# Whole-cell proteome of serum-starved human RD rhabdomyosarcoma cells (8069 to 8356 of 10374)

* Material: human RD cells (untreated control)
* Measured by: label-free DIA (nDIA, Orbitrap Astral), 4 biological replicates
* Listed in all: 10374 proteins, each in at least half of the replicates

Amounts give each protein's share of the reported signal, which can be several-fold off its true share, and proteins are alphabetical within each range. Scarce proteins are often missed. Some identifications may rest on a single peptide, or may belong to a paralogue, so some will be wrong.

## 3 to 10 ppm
* ABCC10
* ACACB
* ACAP1
* ACTA1
* ACTMAP
* ADAMTS1
* ADCY9
* ADPRHL1
* AIG1
* ANKRD34A
* ANKRD39
* ANKRD46
* AP1AR
* AP5B1
* AREL1
* ARFRP1
* ARHGAP11A
* ARHGAP19
* ARHGAP39
* ARHGEF9
* ARL15
* ARSK
* ASXL1
* ATP7B
* AUTS2
* BBS2
* BCL7A
* BHLHA15
* BLOC1S5
* BLOC1S6
* BMPR1A
* BNIP3
* BORCS8
* BRWD3
* BSCL2
* BTN3A3
* CALHM2
* CASD1
* CASS4
* CASZ1
* CCDC85B
* CDK14
* CEP83
* CETN3
* CLCN4
* CLK4
* CNK3/IPCEF1
* COCH
* COLGALT2
* COMTD1
* CTAG2
* CTSV
* CYB561
* CYP3A4
* DAZ2/DAZ4/DAZ1/…
* DCD
* DCLRE1B
* DDX43
* DENND11
* DENND5A
* DEPDC5
* DHDDS
* DHRS13
* DIP2C
* DISP2
* DKK1
* DMPK
* DNAJB5
* DPP4
* DTD2
* E2F3
* EBF1
* EDEM1
* EDEM2
* EMC9
* ERN1
* ETS1
* FADS3
* FAM171A2
* FAM200C
* FAN1
* FAT3
* FBXO25
* FER1L6
* FGD1
* FRMD4A
* FZD1
* GAB1
* GAB2
* GABPB2
* GAS2
* GBA2
* GHDC
* GNPTAB
* GRK6
* GYG2
* H2BC18/H2BC9
* HACE1
* HELB
* HOXB4
* HOXC10
* ICAM1
* IL6ST
* INAVA
* ING1
* ING5
* ITGB3
* ITGB3BP
* JPH1
* JRKL
* KANSL2
* KCNQ5
* KDM8
* KIF3C
* KLHL18
* KLHL20
* KLHL29
* KLHL5
* LARP1B
* LATS2
* LIMK2
* LMTK2
* LRRN1
* LY6E
* MANEAL
* MAP2K5
* MAP3K1
* MAP3K3
* MAP9
* MAST4
* MATN3
* MCF2L
* MCM10
* MCM8
* MELTF
* METTL25B
* MFSD3
* MICA
* MICU3
* MID1IP1
* MINDY1
* MKRN1
* MOSPD1
* MTBP
* MTRES1
* MTRF1L
* MYBL2
* MYH8
* MYORG
* N4BP2
* NACC2
* NBDY
* NCAM2
* NDFIP1
* NDRG4
* NEFH
* NEK2
* NFIX
* NOVA1
* NRBP2
* NRXN3
* NSD1
* NTAQ1
* OAF
* OSCP1
* PAGR1
* PAQR3
* PCTP
* PDK2
* PER3
* PHF1
* PIAS3
* PIK3AP1
* PLCE1
* PLPP1
* PLPP2
* PLXNA3
* POLQ
* POLR3H
* PPEF1
* PPP1R12B
* PPP1R16A
* PPTC7
* PRMT2
* PRR36
* R3HDM2
* RAB11FIP2
* RALGAPA2
* RAMAC
* RANGRF
* RARG
* RBFA
* RELB
* RGL2
* RIN2
* RNF13
* RTL8B
* S100A3
* SAYSD1
* SCAND1
* SENP5
* SERINC3
* SESN1
* SETD1B
* SH2B3
* SH3BP2
* SH3BP5
* SH3RF3
* SHB
* SIMC1
* SIPA1L2
* SLC10A7
* SLC25A33
* SLC26A6
* SLC2A6
* SLC35D2
* SLC49A4
* SLC4A8
* SLC66A3
* SMPDL3A
* SNAPC5
* SNX19
* SP2
* SPRED1
* SRGAP3
* SRSF8
* SSX2IP
* ST3GAL4
* STARD3
* STC2
* STIL
* STRADA
* STX2
* STXBP5
* SYNC
* SYT6
* TADA2A
* TADA2B
* TAF13
* TAPBPL
* TCF4
* TDG
* TEK
* TEPSIN
* TET2
* TICAM2
* TICRR
* TIGD2
* TLCD1
* TM7SF2
* TMCO3
* TMEM67
* TMTC1
* TNFAIP2
* TNK2
* TNNI2
* TOR2A
* TRAM2
* TREX1
* TRIM41
* TSKU
* TSTD2
* TTC14
* TTC39B
* UBN1
* UNC93B1
* USP37
* VASN
* VPS54
* VSIR
* WDR83OS
* WWOX
* ZBTB1
* ZBTB39
* ZBTB9
* ZC4H2
* ZDHHC18
* ZDHHC7
* ZFYVE27
* ZNF121
* ZNF224
* ZNF584
* ZNF587
* ZNF814
* ZNF865
* ZNHIT3
* ZRANB3
* ZZZ3